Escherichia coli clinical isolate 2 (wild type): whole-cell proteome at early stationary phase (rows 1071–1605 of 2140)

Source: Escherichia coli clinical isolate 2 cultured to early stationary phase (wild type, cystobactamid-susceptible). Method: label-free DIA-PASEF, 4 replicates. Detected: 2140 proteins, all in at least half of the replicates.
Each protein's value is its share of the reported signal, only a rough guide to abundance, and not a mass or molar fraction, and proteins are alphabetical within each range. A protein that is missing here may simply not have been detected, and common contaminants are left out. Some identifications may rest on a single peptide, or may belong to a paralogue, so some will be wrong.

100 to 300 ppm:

| gene | protein id |
| --- | --- |
| caiC | P31552 |
| ccmD | P0ABM5 |
| dacC | P08506 |
| dlgD | P37672 |
| gss | P0AES0 |
| lolD | P75957 |
| menD | P17109 |
| purR | P0ACP7 |
| recD | P04993 |
| uvrY | P0AED5 |
| yagU | P0AAA1 |
| yfbR | P76491 |
| yheS | P63389 |

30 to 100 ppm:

| gene | accession |
| --- | --- |
| aaaT | P46854 |
| acpS | P24224 |
| acpT | P37623 |
| actP | P32705 |
| ade | P31441 |
| aegA | P37127 |
| agaR | P0ACK2 |
| agp | P19926 |
| aidB | P33224 |
| alr | P0A6B4 |
| ampD | P13016 |
| amyA | P26612 |
| ansB | P00805 |
| apaH | P05637 |
| apbE | P0AB85 |
| araF | P02924 |
| araH | P0AE26 |
| arcB | P0AEC3 |
| argH | P11447 |
| argP | P0A8S1 |
| arnA | P77398 |
| arnT | P76473 |
| aroA | P0A6D3 |
| aroD | P05194 |
| aroE | P15770 |
| aroH | P00887 |
| artI | P30859 |
| artP | P0AAF6 |
| ascG | P24242 |
| asd | P0A9Q9 |
| asmA | P28249 |
| astC | P77581 |
| bcsB | P37652 |
| betA | P17444 |
| betT | P0ABC9 |
| blc | P0A901 |
| bluR | P75989 |
| btsT | P39396 |
| btuB | P06129 |
| btuR | P0A9H5 |
| caiD | P31551 |
| caiF | P0AE58 |
| can | P61517 |
| cdaR | P37047 |
| cdh | P06282 |
| cecR | P0ACU0 |
| chbA | P69791 |
| cheZ | P0A9H9 |
| citF | P75726 |
| cmoA | P76290 |
| cmoM | P36566 |
| cnu | P64467 |
| coaA | P0A6I3 |
| cobB | P75960 |
| codA | P25524 |
| corA | P0ABI4 |
| cpdA | P0AEW4 |
| cpdB | P08331 |
| crl | P24251 |
| cspD | P0A968 |
| csqR | P32144 |
| cstA | P15078 |
| cutC | P67826 |
| cysA | P16676 |
| cysG | P0AEA8 |
| dacB | P24228 |
| damX | P11557 |
| dapE | P0AED7 |
| dcrB | P0AEE1 |
| dctA | P0A830 |
| dctR | P37195 |
| dcuA | P0ABN5 |
| ddlB | P07862 |
| ddpA | P76128 |
| deaD | P0A9P6 |
| degP | P0C0V0 |
| degQ | P39099 |
| deoR | P0ACK5 |
| dgcP | P76245 |
| dgoR | P31460 |
| dgt | P15723 |
| djlA | P31680 |
| dkgA | Q46857 |
| dmsB | P18776 |
| dnaA | P03004 |
| dnaB | P0ACB0 |
| dnaX | P06710 |
| dosC | P0AA89 |
| dppD | P0AAG0 |
| dppF | P37313 |
| dsdC | P46068 |
| dtpA | P77304 |
| dusA | P32695 |
| dxr | P45568 |
| ecpC | P77802 |
| edd | P0ADF6 |
| elaA | P0AEH3 |
| elbB | P0ABU5 |
| elyC | P0AB01 |
| emrA | P27303 |
| endA | P25736 |
| entB | P0ADI4 |
| entC | P0AEJ2 |
| epd | P0A9B6 |
| eutL | P76541 |
| eutM | P0ABF4 |
| exbB | P0ABU7 |
| exuT | P0AA78 |
| fabF | P0AAI5 |
| fabZ | P0A6Q6 |
| fadA | P21151 |
| fadB | P21177 |
| fadE | Q47146 |
| feoA | P0AEL3 |
| fhuA | P06971 |
| fhuC | P07821 |
| fic | P20605 |
| fis | P0A6R3 |
| fixC | P68644 |
| fklB | P0A9L3 |
| folB | P0AC16 |
| folC | P08192 |
| ftsB | P0A6S5 |
| ftsL | P0AEN4 |
| ftsQ | P06136 |
| ftsX | P0AC30 |
| fucU | P0AEN8 |
| fumD | P0ACX5 |
| garD | P39829 |
| garK | P23524 |
| garP | P0AA80 |
| gcd | P15877 |
| ggaR | P0ACM5 |
| ghrA | P75913 |
| glaR | P37338 |
| glcC | P0ACL5 |
| glcD | P0AEP9 |
| glcG | P0AEQ1 |
| gldA | P0A9S5 |
| glgB | P07762 |
| glgX | P15067 |
| glnD | P27249 |
| glnH | P0AEQ3 |
| glpR | P0ACL0 |
| gltB | P09831 |
| gph | P32662 |
| gpr | Q46851 |
| gsiB | P75797 |
| gsk | P0AEW6 |
| gudD | P0AES2 |
| gudP | Q46916 |
| hcr | P75824 |
| hdfR | P0A8R9 |
| hemD | P09126 |
| hemN | P32131 |
| hemW | P52062 |
| hha | P0ACE3 |
| hisC | P06986 |
| hisG | P60757 |
| hisJ | P0AEU0 |
| hrpB | P37024 |
| hyaF | P19932 |
| hycE | P16431 |
| hycH | P0AEV7 |
| hyfI | P77668 |
| hypD | P24192 |
| iadA | P39377 |
| ilvD | P05791 |
| ilvE | P0AB80 |
| infA | P69222 |
| insB2/insB3 | P0CF26 |
| insC1/insC2/insC3/… | P0CF40 |
| intB | P39347 |
| intF | P71298 |
| iscA | P0AAC8 |
| iscX | P0C0L9 |
| ivy | P0AD59 |
| kduI | Q46938 |
| kefG | P0A756 |
| lacI | P03023 |
| lacZ | P00722 |
| lasT | P37005 |
| ldcA | P76008 |
| leuB | P30125 |
| lhgD | P37339 |
| lhr | P30015 |
| livG | P0A9S7 |
| loiP | P25894 |
| lolC | P0ADC3 |
| lptA | P0ADV1 |
| lptC | P0ADV9 |
| lptG | P0ADC6 |
| lpxC | P0A725 |
| lsrF | P76143 |
| lsrR | P76141 |
| lysP | P25737 |
| malM | P03841 |
| malT | P06993 |
| malZ | P21517 |
| manA | P00946 |
| mazG | P0AEY3 |
| mdaB | P0AEY5 |
| mdfA | P0AEY8 |
| mdlA | P77265 |
| mdoB | P39401 |
| mdtA | P76397 |
| menC | P29208 |
| menF | P38051 |
| metAS | P07623 |
| metB | P00935 |
| metE | P25665 |
| metF | P0AEZ1 |
| metN | P30750 |
| mfd | P30958 |
| mglA | P0AAG8 |
| mgtA | P0ABB8 |
| mhpC | P77044 |
| mhpR | P77569 |
| mipA | P0A908 |
| mlaC | P0ADV7 |
| mltB | P41052 |
| mltC | P0C066 |
| mngR | P13669 |
| mobA | P32173 |
| mobB | P32125 |
| modE | P0A9G8 |
| moeB | P12282 |
| mog | P0AF03 |
| mrcA | P02918 |
| mscK | P77338 |
| msrB | P0A746 |
| msrP | P76342 |
| mtfA | P76346 |
| mukF | P60293 |
| murA | P0A749 |
| murD | P14900 |
| mutH | P06722 |
| mutL | P23367 |
| nadA | P11458 |
| nadK | P0A7B3 |
| nagE | P09323 |
| nagK | P75959 |
| nanR | P0A8W0 |
| narI | P11350 |
| narP | P31802 |
| narV | P0AF32 |
| narW | P19317 |
| narX | P0AFA2 |
| narY | P19318 |
| nei | P50465 |
| nemA | P77258 |
| nfsA | P17117 |
| nhaR | P0A9G2 |
| nhoA | P77567 |
| nirD | P0A9I8 |
| nlpD | P0ADA3 |
| norR | P37013 |
| nudC | P32664 |
| nudJ | P0AEI6 |
| nupC | P0AFF2 |
| nupG | P0AFF4 |
| nupX/psuT | P33021 |
| nusB | P0A780 |
| nusG | P0AFG0 |
| oppD | P76027 |
| oppF | P77737 |
| paeA | P0AE45 |
| panB | P31057 |
| panE | P0A9J4 |
| parE | P20083 |
| pcm | P0A7A5 |
| pdeK | P37649 |
| pdhR | P0ACL9 |
| pdxA | P19624 |
| pgrR | P77333 |
| phoU | P0A9K7 |
| phrB | P00914 |
| pitA | P0AFJ7 |
| pncC | P0A6G3 |
| potG | P31134 |
| pqiB | P43671 |
| preT | P76440 |
| prmB | P39199 |
| proB | P0A7B5 |
| pspF | P37344 |
| ptrB | P24555 |
| ptsG | P69786 |
| ptsN | P69829 |
| purD | P15640 |
| purF | P0AG16 |
| purK | P09029 |
| purT | P33221 |
| purU | P37051 |
| puuE | P50457 |
| pyrB | P0A786 |
| pyrD | P0A7E1 |
| pyrI | P0A7F3 |
| qseC | P40719 |
| queF | Q46920 |
| radA | P24554 |
| rarA | P0AAZ4 |
| ratA | P0AGL5 |
| rbn | P0A8V0 |
| rbsA | P04983 |
| rbsR | P0ACQ0 |
| rcnB | P64534 |
| rcnR | P64530 |
| rcsD | P39838 |
| rcsF | P69411 |
| rdsA | P37631 |
| rffG | P27830 |
| rffH | P61887 |
| rhmA | P76469 |
| ribF | P0AG40 |
| rihC | P22564 |
| rimJ | P0A948 |
| rlmD | P55135 |
| rlmF | P75782 |
| rlmL | P75864 |
| rluC | P0AA39 |
| rluF | P32684 |
| rnhA | P0A7Y4 |
| rnk | P0AFW4 |
| rnm | P77766 |
| rpoN | P24255 |
| rpoS | P13445 |
| rsd | P0AFX4 |
| rseB | P0AFX9 |
| rsgA | P39286 |
| rsmE | P0AGL7 |
| rsmF | P76273 |
| rspA | P38104 |
| sad | P76149 |
| sanA | P0AFY2 |
| sapA | Q47622 |
| sapF | P0AAH8 |
| sbcD | P0AG76 |
| sbp | P0AG78 |
| secB | P0AG86 |
| secE | P0AG96 |
| selA | P0A821 |
| selD | P16456 |
| selO | P77649 |
| sgrR | P33595 |
| smrA | P76053 |
| sodB | P0AGD3 |
| sohB | P0AG14 |
| soxR | P0ACS2 |
| srlD | P05707 |
| srlR | P15082 |
| sseB | P0AFZ1 |
| ssuD | P80645 |
| sufA | P77667 |
| sufS | P77444 |
| surE | P0A840 |
| syd | P0A8U0 |
| tamA | P0ADE4 |
| tamB | P39321 |
| tatD | P27859 |
| tauB | Q47538 |
| tcyJ | P0AEM9 |
| tcyL | P0AFT2 |
| tehA | P25396 |
| tehB | P25397 |
| tesA | P0ADA1 |
| thiL | P0AGG0 |
| thrP | P27837 |
| torR | P38684 |
| torS | P39453 |
| trmA | P23003 |
| trpB | P0A879 |
| trpR | P0A881 |
| truC | P0AA41 |
| tsaB | P76256 |
| tus | P16525 |
| tusE | P0AB18 |
| uacR | Q46802 |
| ubiD | P0AAB4 |
| ubiX | P0AG03 |
| ugpB | P0AG80 |
| ugpC | P10907 |
| uhpA | P0AGA6 |
| ulaD | P39304 |
| ulaR | P0A9W0 |
| ushA | P07024 |
| uxaC | P0A8G3 |
| waaG | P25740 |
| wcaA | P77414 |
| wecB | P27828 |
| wecC | P27829 |
| wecF | P56258 |
| wzzB | P76372 |
| xapR | P23841 |
| xdhB | Q46800 |
| xdhD | Q46814 |
| xylF | P37387 |
| yacL | P0A8E5 |
| yaeH | P62768 |
| yaeP | P0A8K5 |
| yaeQ | P0AA97 |
| yafD | P0A8U2 |
| yafV | Q47679 |
| yahJ | P77554 |
| yaiL | P51024 |
| yajD | P0AAQ2 |
| ybaB | P0A8B5 |
| ybaM | P45807 |
| ybaY | P77717 |
| ybbO | P0AFP4 |
| ybeD | P0A8J4 |
| ybeL | P0AAT9 |
| ybgI | P0AFP6 |
| ybhB | P12994 |
| ybhC | P46130 |
| ybhJ | P75764 |
| ybiS | P0AAX8 |
| ybiT | P0A9U3 |
| ybiU | P75791 |
| ybiV | P75792 |
| ybjQ | P0A8C1 |
| ybjS | P75821 |
| ycaP | P75839 |
| ycbB | P22525 |
| ycbZ | P75867 |
| yceI | P0A8X2 |
| ycgN | P0A8L5 |
| yciH | P08245 |
| yciN | P0AB61 |
| yciT | P76034 |
| yciW | P76035 |
| ycjD | P45736 |
| ycjF | P0A8R7 |
| ycjG | P51981 |
| ycjW | P77615 |
| ycjX | P76046 |
| ydcS | P76108 |
| ydcT | P77795 |
| yddA | P31826 |
| ydeM | P76134 |
| ydfI | P77260 |
| ydgJ | P77376 |
| ydhV | P76192 |
| ydiJ | P77748 |
| ydjF | P77721 |
| yeaO | P76243 |
| yebG | P0ACY9 |
| yecF | P0AD07 |
| yedK | P76318 |
| yeeA | P33011 |
| yehS | P33355 |
| yeiE | P0ACR4 |
| yeiG | P33018 |
| yeiR | P33030 |
| yejA | P33913 |
| yfaY | P77808 |
| yfbS | P0AFU2 |
| yfcC | P39263 |
| yfcJ | P77549 |
| yfcL | P64540 |
| yfeC | P0AD37 |
| yfiL | P11289 |
| ygaP | P55734 |
| ygbA | P25728 |
| ygdI | P65292 |
| ygeN | Q46793 |
| ygeR | Q46798 |
| ygeX | P66899 |
| ygfA | P0AC28 |
| ygfK | Q46811 |
| ygfM | P64557 |
| yggN | P0ADS9 |
| yghU | Q46845 |
| ygiC | P0ADT5 |
| ygiM | P0ADT8 |
| ygiQ | Q46861 |
| ygiW | P0ADU5 |
| ygjP | P42597 |
| ygjR | P42599 |
| yhaJ | P67660 |
| yhcA | P28722 |
| yhcC | P0ADW6 |
| yhdE | P25536 |
| yhfK | P45537 |
| yiaG | P0A9V5 |
| yicH | P31433 |
| yidA | P0A8Y5 |
| yidQ | P0ADM4 |
| yieH | P31467 |
| yigL | P27848 |
| yihI | P0A8H6 |
| yihT | P32141 |
| yiiQ | P32160 |
| yjbB | P0AF43 |
| yjbD | P32685 |
| yjdI | P0AF59 |
| yjdJ | P39274 |
| yjiA | P24203 |
| yjiK | P39382 |
| yjiM | P39384 |
| yjiR | P39389 |
| yjjV | P39408 |
| ylaC | P0AAS0 |
| ymgD | P0AB46 |
| ymjC | Q2EER5 |
| ynfG | P0AAJ1 |
| ynfL | P77559 |
| yoaA | P76257 |
| yoaE | P0AEC0 |
| yoaH | P67338 |
| ypeA | P76539 |
| ypfH | P76561 |
| yphE | P77509 |
| yphG | P76585 |
| yqfB | P67603 |
| yqgE | P0A8W5 |
| yqjH | Q46871 |
| yqjK | Q47710 |
| yrdA | P0A9W9 |
| zapA | P0ADS2 |
| zntA | P37617 |
| zntB | P64423 |
| zntR | P0ACS5 |